# crb3, Pre-rRNA-processing protein crb3/ipi3 in Schizosaccharomyces pombe

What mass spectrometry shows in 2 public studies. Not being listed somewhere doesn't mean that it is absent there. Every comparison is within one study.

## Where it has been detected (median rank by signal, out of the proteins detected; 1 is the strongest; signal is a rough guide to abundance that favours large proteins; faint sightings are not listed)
  cultured cells	#1800 of 3600 (1 study)

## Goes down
  phosphate-free medium for 4 h vs before starvation — Schizosaccharomyces pombe whole-cell lysates — 1.4×
  phosphate-free medium for 8 h vs before starvation — Schizosaccharomyces pombe whole-cell lysates — 1.5×
  phosphate-free medium for 12 h vs before starvation — Schizosaccharomyces pombe whole-cell lysates — 1.6×
  phosphate-free medium for 24 h vs before starvation — Schizosaccharomyces pombe whole-cell lysates — 1.6×